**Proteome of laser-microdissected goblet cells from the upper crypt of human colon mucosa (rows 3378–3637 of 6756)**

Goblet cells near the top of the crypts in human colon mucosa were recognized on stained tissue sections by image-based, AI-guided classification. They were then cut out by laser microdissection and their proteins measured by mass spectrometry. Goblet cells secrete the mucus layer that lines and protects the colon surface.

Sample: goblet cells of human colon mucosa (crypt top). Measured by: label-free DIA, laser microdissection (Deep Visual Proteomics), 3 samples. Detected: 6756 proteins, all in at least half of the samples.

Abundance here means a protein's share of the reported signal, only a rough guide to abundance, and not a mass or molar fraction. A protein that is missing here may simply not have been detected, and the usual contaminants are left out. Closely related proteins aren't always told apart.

3378. LARP7 – La-related protein 7: 32 ppm
3379. SGTA – Small glutamine-rich tetratricopeptide repeat-containing protein alpha: 32 ppm
3380. KLC1 – Kinesin light chain 1: 32 ppm
3381. TUBB1 – Tubulin beta-1 chain: 32 ppm
3382. LACTB2 – Endoribonuclease LACTB2: 32 ppm
3383. CUL2 – Cullin-2: 32 ppm
3384. DGKZ – Diacylglycerol kinase zeta: 32 ppm
3385. CYBA – Cytochrome b-245 light chain: 32 ppm
3386. TMEM70 – Transmembrane protein 70, mitochondrial: 32 ppm
3387. UBE2G2 – Ubiquitin-conjugating enzyme E2 G2: 32 ppm
3388. NENF – Neudesin: 32 ppm
3389. ELMO3 – Engulfment and cell motility protein 3: 32 ppm
3390. NCOR1 – Nuclear receptor corepressor 1: 32 ppm
3391. CLCN3 – H(+)/Cl(-) exchange transporter 3: 31 ppm
3392. CCNY – Cyclin-Y: 31 ppm
3393. DDX28 – Probable ATP-dependent RNA helicase DDX28: 31 ppm
3394. LMTK2 – Serine/threonine-protein kinase LMTK2: 31 ppm
3395. SYTL4 – Synaptotagmin-like protein 4: 31 ppm
3396. MACROD1 – ADP-ribose glycohydrolase MACROD1: 31 ppm
3397. MSH6 – DNA mismatch repair protein Msh6: 31 ppm
3398. FUNDC2 – FUN14 domain-containing protein 2: 31 ppm
3399. CHMP4C – Charged multivesicular body protein 4c: 31 ppm
3400. PTTG1IP – Pituitary tumor-transforming gene 1 protein-interacting protein: 31 ppm
3401. PIGT – GPI-anchor transamidase component PIGT: 31 ppm
3402. NBEAL2 – Neurobeachin-like protein 2: 31 ppm
3403. RHOT1 – Mitochondrial Rho GTPase 1: 31 ppm
3404. TUBB3 – Tubulin beta-3 chain: 31 ppm
3405. PDLIM2 – PDZ and LIM domain protein 2: 31 ppm
3406. NUDT8 – Mitochondrial coenzyme A diphosphatase NUDT8: 31 ppm
3407. FKBP11 – Peptidyl-prolyl cis-trans isomerase FKBP11: 31 ppm
3408. NOB1 – RNA-binding protein NOB1: 31 ppm
3409. PRC1 – Protein regulator of cytokinesis 1: 31 ppm
3410. NFKBIA – NF-kappa-B inhibitor alpha: 31 ppm
3411. NUP88 – Nuclear pore complex protein Nup88: 31 ppm
3412. CYP4F12 – Cytochrome P450 4F12: 31 ppm
3413. WDFY1 – WD repeat and FYVE domain-containing protein 1: 31 ppm
3414. CCDC50 – Coiled-coil domain-containing protein 50: 31 ppm
3415. MAST2 – Microtubule-associated serine/threonine-protein kinase 2: 31 ppm
3416. CCDC93 – Coiled-coil domain-containing protein 93: 31 ppm
3417. CHORDC1 – Cysteine and histidine-rich domain-containing protein 1: 31 ppm
3418. SCRN2 – Secernin-2: 31 ppm
3419. GGT6 – Glutathione hydrolase 6: 31 ppm
3420. PEX14 – Peroxisomal membrane protein PEX14: 31 ppm
3421. MYL6B – Myosin light chain 6B: 31 ppm
3422. TXNDC9 – Thioredoxin domain-containing protein 9: 31 ppm
3423. XDH – Xanthine dehydrogenase/oxidase: 31 ppm
3424. MGST1 – Microsomal glutathione S-transferase 1: 31 ppm
3425. PPP4C – Serine/threonine-protein phosphatase 4 catalytic subunit: 31 ppm
3426. RBM17 – Splicing factor 45: 31 ppm
3427. PUDP – Pseudouridine-5'-phosphatase: 31 ppm
3428. NUP85 – Nuclear pore complex protein Nup85: 31 ppm
3429. GCLM – Glutamate--cysteine ligase regulatory subunit: 31 ppm
3430. RASA1 – Ras GTPase-activating protein 1: 31 ppm
3431. RCC1L – RCC1-like G exchanging factor-like protein: 31 ppm
3432. TMEM147 – BOS complex subunit TMEM147: 31 ppm
3433. ASRGL1 – Isoaspartyl peptidase/L-asparaginase: 31 ppm
3434. HIF1AN – Hypoxia-inducible factor 1-alpha inhibitor: 31 ppm
3435. BAG5 – BAG family molecular chaperone regulator 5: 31 ppm
3436. TXNIP – Thioredoxin-interacting protein: 31 ppm
3437. NT5C2 – Cytosolic purine 5'-nucleotidase: 31 ppm
3438. SDF2L1 – Stromal cell-derived factor 2-like protein 1: 31 ppm
3439. COL5A1 – Collagen alpha-1(V) chain: 31 ppm
3440. TOMM34 – Mitochondrial import receptor subunit TOM34: 31 ppm
3441. PPP4R3A – Serine/threonine-protein phosphatase 4 regulatory subunit 3A: 31 ppm
3442. TNXB – Tenascin-X: 31 ppm
3443. PRRC2A – Protein PRRC2A: 31 ppm
3444. TBCE – Tubulin-specific chaperone E: 31 ppm
3445. KIAA1671 – Uncharacterized protein KIAA1671: 31 ppm
3446. MGAT2 – Alpha-1,6-mannosyl-glycoprotein 2-beta-N-acetylglucosaminyltransferase: 31 ppm
3447. AAAS – Aladin: 31 ppm
3448. NSMAF – Protein FAN: 31 ppm
3449. RBM22 – Pre-mRNA-splicing factor RBM22: 31 ppm
3450. MROH1 – Maestro heat-like repeat-containing protein family member 1: 31 ppm
3451. SLC30A9 – Proton-coupled zinc antiporter SLC30A9, mitochondrial: 31 ppm
3452. BAK1 – Bcl-2 homologous antagonist/killer: 31 ppm
3453. SETD3 – Actin-histidine N-methyltransferase: 30 ppm
3454. TIMM17B – Mitochondrial import inner membrane translocase subunit Tim17-B: 30 ppm
3455. RO60 – RNA-binding protein RO60: 30 ppm
3456. GTF2F1 – General transcription factor IIF subunit 1: 30 ppm
3457. EXOC8 – Exocyst complex component 8: 30 ppm
3458. ATP2C1 – Calcium-transporting ATPase type 2C member 1: 30 ppm
3459. CNNM2 – Metal transporter CNNM2: 30 ppm
3460. GLCE – D-glucuronyl C5-epimerase: 30 ppm
3461. COQ4 – Ubiquinone biosynthesis protein COQ4 homolog, mitochondrial: 30 ppm
3462. GPR107 – Protein GPR107: 30 ppm
3463. UBXN6 – UBX domain-containing protein 6: 30 ppm
3464. MAN2C1 – Alpha-mannosidase 2C1: 30 ppm
3465. PPP2R5C – Serine/threonine-protein phosphatase 2A 56 kDa regulatory subunit gamma isoform: 30 ppm
3466. CENPV – Centromere protein V: 30 ppm
3467. MYBBP1A – Myb-binding protein 1A: 30 ppm
3468. CDC42EP4 – Cdc42 effector protein 4: 30 ppm
3469. CNOT2 – CCR4-NOT transcription complex subunit 2: 30 ppm
3470. RHPN2 – Rhophilin-2: 30 ppm
3471. GTF2F2 – General transcription factor IIF subunit 2: 30 ppm
3472. BRIX1 – Ribosome biogenesis protein BRX1 homolog: 30 ppm
3473. CMC2 – COX assembly mitochondrial protein 2 homolog: 30 ppm
3474. IGKV1-6 – Immunoglobulin kappa variable 1-6: 30 ppm
3475. RPAP3 – RNA polymerase II-associated protein 3: 30 ppm
3476. NLN – Neurolysin, mitochondrial: 30 ppm
3477. PPP1R11 – E3 ubiquitin-protein ligase PPP1R11: 30 ppm
3478. BID – BH3-interacting domain death agonist: 30 ppm
3479. DDX27 – Probable ATP-dependent RNA helicase DDX27: 30 ppm
3480. PGGT1B – Geranylgeranyl transferase type-1 subunit beta: 30 ppm
3481. DNAAF5 – Dynein axonemal assembly factor 5: 30 ppm
3482. ATG9A – Autophagy-related protein 9A: 30 ppm
3483. AGO1 – Protein argonaute-1: 30 ppm
3484. VMA12 – Vacuolar ATPase assembly protein VMA12: 30 ppm
3485. CPA4 – Carboxypeptidase A4: 30 ppm
3486. MTOR – Serine/threonine-protein kinase mTOR: 30 ppm
3487. MMAA – Methylmalonic aciduria type A protein, mitochondrial: 30 ppm
3488. PICK1 – PRKCA-binding protein: 30 ppm
3489. GLRX5 – Glutaredoxin-related protein 5, mitochondrial: 30 ppm
3490. KIAA0319L – Dyslexia-associated protein KIAA0319-like protein: 30 ppm
3491. SRM – Spermidine synthase: 30 ppm
3492. TMTC3 – Protein O-mannosyl-transferase TMTC3: 30 ppm
3493. AKT1S1 – Proline-rich AKT1 substrate 1: 30 ppm
3494. SYF2 – Pre-mRNA-splicing factor SYF2: 30 ppm
3495. ALDH3A1 – Aldehyde dehydrogenase, dimeric NADP-preferring: 30 ppm
3496. ERCC6L2 – DNA excision repair protein ERCC-6-like 2: 30 ppm
3497. CREB1 – Cyclic AMP-responsive element-binding protein 1: 30 ppm
3498. TAF15 – TATA-binding protein-associated factor 2N: 30 ppm
3499. PTP4A1 – Protein tyrosine phosphatase type IVA 1: 30 ppm
3500. TRAF2 – TNF receptor-associated factor 2: 30 ppm
3501. UFSP2 – Ufm1-specific protease 2: 30 ppm
3502. DNAJB6 – DnaJ homolog subfamily B member 6: 30 ppm
3503. KPNA1 – Importin subunit alpha-5: 30 ppm
3504. RNF20 – E3 ubiquitin-protein ligase BRE1A: 30 ppm
3505. MYD88 – Myeloid differentiation primary response protein MyD88: 30 ppm
3506. PTK6 – Protein-tyrosine kinase 6: 30 ppm
3507. MAPRE3 – Microtubule-associated protein RP/EB family member 3: 30 ppm
3508. GOLPH3 – Golgi phosphoprotein 3: 30 ppm
3509. ZNF598 – E3 ubiquitin-protein ligase ZNF598: 30 ppm
3510. ARHGEF12 – Rho guanine nucleotide exchange factor 12: 30 ppm
3511. SEPTIN10 – Septin-10: 30 ppm
3512. ABCB10 – ATP-binding cassette sub-family B member 10, mitochondrial: 30 ppm
3513. MGAT1 – Alpha-1,3-mannosyl-glycoprotein 2-beta-N-acetylglucosaminyltransferase: 30 ppm
3514. ATP6V1D – V-type proton ATPase subunit D: 30 ppm
3515. TRANK1 – TPR and ankyrin repeat-containing protein 1: 30 ppm
3516. PLS3 – Plastin-3: 30 ppm
3517. DHODH – Dihydroorotate dehydrogenase (quinone), mitochondrial: 30 ppm
3518. DCDC2 – Doublecortin domain-containing protein 2: 30 ppm
3519. MFN1 – Mitofusin-1: 30 ppm
3520. CSNK2A2 – Casein kinase II subunit alpha': 30 ppm
3521. POFUT1 – GDP-fucose protein O-fucosyltransferase 1: 30 ppm
3522. CCDC51 – Mitochondrial potassium channel: 30 ppm
3523. HINT3 – Adenosine 5'-monophosphoramidase HINT3: 30 ppm
3524. MDN1 – Midasin: 30 ppm
3525. RABL3 – Rab-like protein 3: 30 ppm
3526. DST – Dystonin: 30 ppm
3527. MKI67 – Proliferation marker protein Ki-67: 30 ppm
3528. TRAPPC2L – Trafficking protein particle complex subunit 2-like protein: 30 ppm
3529. C19orf25 – UPF0449 protein C19orf25: 30 ppm
3530. SMARCB1 – SWI/SNF-related matrix-associated actin-dependent regulator of chromatin subfamily B member 1: 30 ppm
3531. GPX3 – Glutathione peroxidase 3: 29 ppm
3532. ATP10B – Phospholipid-transporting ATPase VB: 29 ppm
3533. WASHC3 – WASH complex subunit 3: 29 ppm
3534. RDX – Radixin: 29 ppm
3535. C2CD5 – C2 domain-containing protein 5: 29 ppm
3536. TRIP4 – Activating signal cointegrator 1: 29 ppm
3537. MRPL3 – Large ribosomal subunit protein uL3m: 29 ppm
3538. NSD3 – Histone-lysine N-methyltransferase NSD3: 29 ppm
3539. TMEM192 – Transmembrane protein 192: 29 ppm
3540. UBE3C – Ubiquitin-protein ligase E3C: 29 ppm
3541. NUP54 – Nucleoporin p54: 29 ppm
3542. SNF8 – Vacuolar-sorting protein SNF8: 29 ppm
3543. TBC1D9B – TBC1 domain family member 9B: 29 ppm
3544. PRPF31 – U4/U6 small nuclear ribonucleoprotein Prp31: 29 ppm
3545. TBC1D2 – TBC1 domain family member 2A: 29 ppm
3546. UGT1A8 – UDP-glucuronosyltransferase 1A8: 29 ppm
3547. PLOD2 – Procollagen-lysine,2-oxoglutarate 5-dioxygenase 2: 29 ppm
3548. CHST5 – Carbohydrate sulfotransferase 5: 29 ppm
3549. NRDC – Nardilysin: 29 ppm
3550. GTF2I – General transcription factor II-I: 29 ppm
3551. TUBGCP3 – Gamma-tubulin complex component 3: 29 ppm
3552. UBR1 – E3 ubiquitin-protein ligase UBR1: 29 ppm
3553. PLVAP – Plasmalemma vesicle-associated protein: 29 ppm
3554. PYCR3 – Pyrroline-5-carboxylate reductase 3: 29 ppm
3555. PHF6 – PHD finger protein 6: 29 ppm
3556. PTK2B – Protein-tyrosine kinase 2-beta: 29 ppm
3557. WDR48 – WD repeat-containing protein 48: 29 ppm
3558. C1GALT1 – Glycoprotein-N-acetylgalactosamine 3-beta-galactosyltransferase 1: 29 ppm
3559. CNOT9 – CCR4-NOT transcription complex subunit 9: 29 ppm
3560. TIMP3 – Metalloproteinase inhibitor 3: 29 ppm
3561. CTBP2 – C-terminal-binding protein 2: 29 ppm
3562. PALD1 – Paladin: 29 ppm
3563. ATXN10 – Ataxin-10: 29 ppm
3564. NOP16 – Nucleolar protein 16: 29 ppm
3565. DPEP1 – Dipeptidase 1: 29 ppm
3566. GGT1 – Glutathione hydrolase 1 proenzyme: 29 ppm
3567. WASHC5 – WASH complex subunit 5: 29 ppm
3568. ASAP2 – Arf-GAP with SH3 domain, ANK repeat and PH domain-containing protein 2: 29 ppm
3569. ST6GALNAC6 – Alpha-N-acetylgalactosaminide alpha-2,6-sialyltransferase 6: 29 ppm
3570. NAGA – Alpha-N-acetylgalactosaminidase: 29 ppm
3571. CCDC12 – Coiled-coil domain-containing protein 12: 29 ppm
3572. LARP4 – La-related protein 4: 29 ppm
3573. STXBP6 – Syntaxin-binding protein 6: 29 ppm
3574. CFB – Complement factor B: 29 ppm
3575. ATG7 – Ubiquitin-like modifier-activating enzyme ATG7: 29 ppm
3576. THOC3 – THO complex subunit 3: 29 ppm
3577. VWF – von Willebrand factor: 29 ppm
3578. BCKDK – Branched-chain alpha-ketoacid dehydrogenase kinase: 29 ppm
3579. NAGLU – Alpha-N-acetylglucosaminidase: 29 ppm
3580. MICALL2 – MICAL-like protein 2: 29 ppm
3581. TOR1A – Torsin-1A: 29 ppm
3582. CNNM3 – Metal transporter CNNM3: 29 ppm
3583. EIF1AD – Probable RNA-binding protein EIF1AD: 29 ppm
3584. SF3A2 – Splicing factor 3A subunit 2: 29 ppm
3585. DVL1/DVL1P1 – Segment polarity protein dishevelled homolog DVL-1: 29 ppm
3586. ODR4 – Protein odr-4 homolog: 29 ppm
3587. SAT2 – Thialysine N-epsilon-acetyltransferase: 29 ppm
3588. MGAT4B – Alpha-1,3-mannosyl-glycoprotein 4-beta-N-acetylglucosaminyltransferase B: 29 ppm
3589. EARS2 – Nondiscriminating glutamyl-tRNA synthetase EARS2, mitochondrial: 29 ppm
3590. SRSF5 – Serine/arginine-rich splicing factor 5: 29 ppm
3591. GALNS – N-acetylgalactosamine-6-sulfatase: 29 ppm
3592. PIK3R1 – Phosphatidylinositol 3-kinase regulatory subunit alpha: 29 ppm
3593. PHKG2 – Phosphorylase b kinase gamma catalytic chain, liver/testis isoform: 29 ppm
3594. VPS39 – Vam6/Vps39-like protein: 29 ppm
3595. MAGED2 – Melanoma-associated antigen D2: 29 ppm
3596. CLPB – Mitochondrial disaggregase: 29 ppm
3597. NUDT12 – NAD-capped RNA hydrolase NUDT12: 29 ppm
3598. CISD1 – CDGSH iron-sulfur domain-containing protein 1: 29 ppm
3599. SNTB2 – Beta-2-syntrophin: 29 ppm
3600. WDR44 – WD repeat-containing protein 44: 29 ppm
3601. SORBS1 – Sorbin and SH3 domain-containing protein 1: 29 ppm
3602. ADH1B – All-trans-retinol dehydrogenase [NAD(+)] ADH1B: 29 ppm
3603. PCM1 – Pericentriolar material 1 protein: 29 ppm
3604. PTK7 – Inactive tyrosine-protein kinase 7: 29 ppm
3605. GGA2 – ADP-ribosylation factor-binding protein GGA2: 29 ppm
3606. GTF3C5 – General transcription factor 3C polypeptide 5: 29 ppm
3607. PPIL1 – Peptidyl-prolyl cis-trans isomerase-like 1: 29 ppm
3608. RNF31 – E3 ubiquitin-protein ligase RNF31: 29 ppm
3609. AKR1C2 – Aldo-keto reductase family 1 member C2: 29 ppm
3610. CNPY3 – Protein canopy homolog 3: 29 ppm
3611. QPCT – Glutaminyl-peptide cyclotransferase: 29 ppm
3612. SEC13 – Protein SEC13 homolog: 29 ppm
3613. CHCHD1 – Small ribosomal subunit protein mS37: 29 ppm
3614. LUC7L2 – Putative RNA-binding protein Luc7-like 2: 29 ppm
3615. PPIL3 – Peptidyl-prolyl cis-trans isomerase-like 3: 28 ppm
3616. TBL1XR1 – F-box-like/WD repeat-containing protein TBL1XR1: 28 ppm
3617. VMP1 – Vacuole membrane protein 1: 28 ppm
3618. CTSL – Procathepsin L: 28 ppm
3619. MNDA – Myeloid cell nuclear differentiation antigen: 28 ppm
3620. MRM3 – rRNA methyltransferase 3, mitochondrial: 28 ppm
3621. USP19 – Ubiquitin carboxyl-terminal hydrolase 19: 28 ppm
3622. TBC1D17 – TBC1 domain family member 17: 28 ppm
3623. PHPT1 – 14 kDa phosphohistidine phosphatase: 28 ppm
3624. TRIM29 – Tripartite motif-containing protein 29: 28 ppm
3625. CCNK – Cyclin-K: 28 ppm
3626. SPATS2L – SPATS2-like protein: 28 ppm
3627. PIH1D1 – PIH1 domain-containing protein 1: 28 ppm
3628. PRPF4 – U4/U6 small nuclear ribonucleoprotein Prp4: 28 ppm
3629. BABAM1 – BRISC and BRCA1-A complex member 1: 28 ppm
3630. ERG28 – Ergosterol biosynthetic protein 28 homolog: 28 ppm
3631. GRAMD4 – GRAM domain-containing protein 4: 28 ppm
3632. TPPP3 – Tubulin polymerization-promoting protein family member 3: 28 ppm
3633. MOB2 – MOB kinase activator 2: 28 ppm
3634. ARHGEF40 – Rho guanine nucleotide exchange factor 40: 28 ppm
3635. LRG1 – Leucine-rich alpha-2-glycoprotein: 28 ppm
3636. POGLUT1 – Protein O-glucosyltransferase 1: 28 ppm
3637. THOP1 – Thimet oligopeptidase: 28 ppm